Title: Phf23 (PHD finger protein 23) in Mus musculus [Q8BSN5]

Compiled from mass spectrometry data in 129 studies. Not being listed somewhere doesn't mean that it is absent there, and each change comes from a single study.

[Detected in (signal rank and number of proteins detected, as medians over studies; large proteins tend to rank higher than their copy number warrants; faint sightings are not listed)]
- E0771 cells; rank 1200 of 6000 (1 study)
- induced regulatory T cells; rank 1300 of 3800 (1 study)
- hepatoma cells; rank 2100 of 8600 (1 study)
- pluripotent stem cells; rank 2200 of 7000 (1 study)
- NIH-3T3 cells; rank 2400 of 5700 (3 studies, 1700 to 3700)
- embryonic stem cells; rank 2300 of 5200 (19 studies, middle half 1800 to 2700)
- somites; rank 2800 of 7500 (1 study)
- spermatogonia; rank 2500 of 5900 (2 studies, 1600 to 3500)
- anterior presomitic mesoderm; rank 3000 of 7500 (1 study)
- posterior presomitic mesoderm; rank 3000 of 7400 (1 study)
- BMA3.1A7 cells; rank 2700 of 5500 (1 study)
- CGR8 cells; rank 2800 of 6000 (1 study)
- CD4+ T cells; rank 3100 of 7100 (5 studies, 3000 to 4000)
- Hepa 1-6 cells; rank 3000 of 6100 (2 studies, 2600 to 3400)
- mast cells; rank 3200 of 6600 (1 study)
- activated B cells; rank 3500 of 7800 (2 studies, 3300 to 3700)
- spleen B cells; rank 3100 of 5900 (2 studies, 2800 to 3300)
- gastruloids; rank 2800 of 5000 (1 study)
- muscle stem cells; rank 3300 of 6900 (1 study)
- embryonic fibroblasts; rank 3400 of 6800 (11 studies, middle half 3000 to 3900)
- Neuro-2a cells; rank 3500 of 7200 (2 studies, 2800 to 4200)
- J774A.1 cells; rank 3200 of 5900 (1 study)
- mIMCD-3 cells; rank 3000 of 5100 (2 studies, 2300 to 3700)
- MEF cells; rank 3000 of 5100 (1 study)
- spinal cord neural stem cells; rank 3100 of 5400 (1 study)
- spinal cord stem cell cultures; rank 3800 of 7700 (1 study)
- CD8+ T cells; rank 3600 of 6800 (9 studies, middle half 3500 to 3900)
- naive CD8+ T cells; rank 3000 of 4700 (2 studies, 2800 to 3200)
- lung adenocarcinoma cells; rank 3300 of 5500 (1 study)
- marginal zone B cells; rank 3100 of 4900 (1 study)
- splenic marginal zone B cells; rank 3100 of 4900 (1 study)
- natural killer cells; rank 3000 of 4600 (1 study)
- IMG microglial cells; rank 3900 of 7700 (2 studies, 3500 to 4400)
- tenocytes; rank 3600 of 6200 (1 study)
- immortalized bone marrow-derived macrophages; rank 3600 of 6300 (1 study)
- ovary; rank 4100 of 7900 (1 study)
- head; rank 3500 of 5800 (1 study)
- late 1-cell embryo; rank 3300 of 5200 (2 studies, 3200 to 3400)
- BV-2 cells; rank 3600 of 6100 (2 studies, 3500 to 3700)
- retina; rank 4100 of 7700 (1 study)
- microglia; rank 3900 of 7000 (5 studies, 2500 to 5000)
- B cells; rank 3900 of 6800 (2 studies, 3300 to 4400)
- embryonic cerebral cortex; rank 3700 of 6200 (2 studies, 2800 to 4600)
- lymph node T cells; rank 4000 of 7000 (1 study)
- RAW264.7 cells; rank 3800 of 6200 (1 study)
- B16-F10 cells; rank 4100 of 7400 (1 study)
- thymus; rank 4300 of 7900 (2 studies, 4200 to 4400)
- embryo; rank 3700 of 5700 (1 study)
- spermatocytes; rank 4100 of 7000 (1 study)
- glomeruli; rank 5000 of 9700 (1 study)
- cortical neurons; rank 4200 of 7000 (2 studies, 2800 to 5600)
- T cells; rank 4400 of 7400 (1 study)
- pancreatic cancer cells; rank 4400 of 7100 (1 study)
- ML-1 cells; rank 4400 of 7000 (1 study)
- blood progenitor cells; rank 4700 of 8300 (1 study)
- small cell lung cancer cells; rank 4000 of 5700 (1 study)
- MutuDC cells; rank 4300 of 6400 (1 study)
- C2C12 cells; rank 4600 of 7200 (1 study)
- bone marrow-derived macrophages; rank 4800 of 7800 (3 studies, 3800 to 5100)
- cerebellum; rank 4700 of 6900 (1 study)
- podocytes; rank 5000 of 7400 (1 study)
- spleen; rank 5300 of 8500 (4 studies, 2800 to 6000)
- embryo head; rank 5100 of 7400 (1 study)
- testis; rank 5900 of 8900 (2 studies, 4900 to 7000)
- lung; rank 6700 of 9700 (1 study)

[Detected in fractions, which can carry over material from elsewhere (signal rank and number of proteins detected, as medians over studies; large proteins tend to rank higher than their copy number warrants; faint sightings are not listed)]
- embryonic stem cells, chromatin; rank 870 of 5400 (2 studies, 610 to 1100)
- embryonic stem cells, nucleus; rank 1200 of 6700 (1 study)
- bone marrow, membranes; rank 1700 of 8500 (1 study)

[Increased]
- activated vs naive [primary B cells from mouse lymph nodes]: 1.7-fold (n=3)
- Yamanaka factor induction (i4F-NES) vs control [cortex of E15.5 mouse embryos]: 1.6-fold (n=4)
- wild-type Citrobacter rodentium infection vs uninfected [intestinal epithelial cells isolated from the colon of mice]: 1.9-fold (n=2)
- osmotic stress (sucrose 450 mosm/L, 24 h) vs control medium, both mock transfected [mouse embryonic fibroblast (MEF) cells]: 1.6-fold (n=5)
- osmotic stress (sucrose 450 mosm/L, 24 h) vs control medium, both Bpgm knockdown [mouse embryonic fibroblast (MEF) cells]: 1.5-fold (n=5)
- cerulein-induced acute pancreatitis vs sham [pancreas of mice]: 1.5-fold (n=6)
- Pkp2 conditional knockout vs control [right ventricle of mice]: 2.4-fold (n=5)

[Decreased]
- TLR9 ligand added vs none, in Rock1 knockout B cells stimulated with anti-IgM and anti-CD40 [splenic CD23+ B cells from mice, purified and stimulated in vitro]: 1.4-fold (n=4)
- anti-IgM + anti-CD40 (40 h) vs naive [B cells purified from lymph nodes of adult C57BL/6 mice]: 1.7-fold (n=3)
- 4 weeks vs 1 week of age [brain of C57BL/6J mice]: 1.9-fold (n=9)
- Ant2 knockout vs wild type [CD8 T cells from spleen of mice]: quantified only in Wild type (n=5)
- CD3/CD28 stimulation for 48 h vs not stimulated, Foxk1 knockout [CD8+ T cells from wild-type mice]: 1.6-fold (n=4)
- NMDA-induced chemical LTD vs untreated [primary cortical neurons cultured from E16.5 C57BL/6 mouse embryos]: 1.3-fold (n=4)
- cycloheximide vs none, during 4.5 h anti-CD3 restimulation, wild type [in vitro activated cytotoxic T lymphocytes from mouse, maintained in IL-2]: 1.5-fold (n=4)
- CYLD-deficient vs wild-type, day 3 of reprogramming [mouse embryonic fibroblasts and early iPSC colonies during reprogramming with Yamanaka factors]: 1.9-fold (n=3)
- CYLD-deficient vs wild-type, day 4 of reprogramming [mouse embryonic fibroblasts and early iPSC colonies during reprogramming with Yamanaka factors]: 1.6-fold (n=3)
- valinomycin vs vehicle [mouse NIH-3T3 fibroblasts]: 2.1-fold (n=3)
- 24 h 2D culture of primary hepatocytes vs whole liver [primary hepatocytes isolated from liver of adult male C57BL/6NTac mice and 2D-cultured vs liver of adult male C57BL/6NTac mice]: quantified only in Liver (n=8)
- zygotene vs leptotene spermatocytes [sorted male germ cells from mouse testis]: 2-fold (n=3)

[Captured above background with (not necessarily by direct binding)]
- TET1 pull-down from wild-type cells vs Tet1 knockout cells [anti-TET1 ChIP-MS pull-downs from mouse embryonic stem cells grown in serum plus LIF]: quantified only in wild type (n=3)
- POLE3-TurboID pull-down vs control [streptavidin pull-downs of biotinylated proteins from S-phase synchronized mouse NIH3T3 cells]: quantified only in POLE3 (n=2)

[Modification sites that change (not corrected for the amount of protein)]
- S124 phosphorylation (Q8BSN5): 4OHT induction of cRAF-ErT2 (2 h) vs non-induced, both with DMSO [Erk1-knockout, Erk2-null mouse embryonic stem cells expressing analogue-sensitive Erk2 Q103A and inducible cRAF-ErT2]: 2.5-fold higher (n=3)
- S124 phosphorylation (Q8BSN5): 1-NM-PP1 vs DMSO pretreatment, both with 4OHT induction [Erk1-knockout, Erk2-null mouse embryonic stem cells expressing analogue-sensitive Erk2 Q103A and inducible cRAF-ErT2]: 2.9-fold lower (n=3)
- S147 phosphorylation (Q8BSN5): EPO vs untreated, wild-type JAK2 [mouse Ba/F3 pro-B cells expressing JAK2]: 1.6-fold higher (n=4)
- S147 phosphorylation (Q8BSN5): ruxolitinib and EPO vs EPO alone, wild-type JAK2 [mouse Ba/F3 pro-B cells expressing JAK2]: 2.8-fold lower (n=4)
- S147 phosphorylation (Q8BSN5): HBSS starvation (1 h) vs fed DMEM, in ULK1-re-expressing cells [ULK1/ULK2 double knockout mouse embryonic fibroblasts]: 1.7-fold higher (n=5)
- S150 phosphorylation (Q8BSN5): EPO vs untreated, wild-type JAK2 [mouse Ba/F3 pro-B cells expressing JAK2]: 1.7-fold higher (n=4)
- S150 phosphorylation (Q8BSN5): ruxolitinib and EPO vs EPO alone, wild-type JAK2 [mouse Ba/F3 pro-B cells expressing JAK2]: 3-fold lower (n=4)
- S313 phosphorylation (Q8BSN5): HBSS starvation (1 h) vs fed DMEM, in ULK1-re-expressing cells [ULK1/ULK2 double knockout mouse embryonic fibroblasts]: 1.8-fold lower (n=5)
- S398 phosphorylation (Q8BSN5): 4OHT induction of cRAF-ErT2 (2 h) vs non-induced, both with DMSO [Erk1-knockout, Erk2-null mouse embryonic stem cells expressing analogue-sensitive Erk2 Q103A and inducible cRAF-ErT2]: 2.6-fold higher (n=3)
- S398 phosphorylation (Q8BSN5): 1-NM-PP1 vs DMSO pretreatment, both with 4OHT induction [Erk1-knockout, Erk2-null mouse embryonic stem cells expressing analogue-sensitive Erk2 Q103A and inducible cRAF-ErT2]: 3.1-fold lower (n=3)
- S64 phosphorylation (Q8BSN5): HBSS starvation (1 h) vs fed DMEM, in ULK1-re-expressing cells [ULK1/ULK2 double knockout mouse embryonic fibroblasts]: 2.2-fold lower (n=5)
- S74 phosphorylation (Q8BSN5): HBSS starvation (1 h) vs fed DMEM, in ULK1-re-expressing cells [ULK1/ULK2 double knockout mouse embryonic fibroblasts]: 2.1-fold lower (n=5)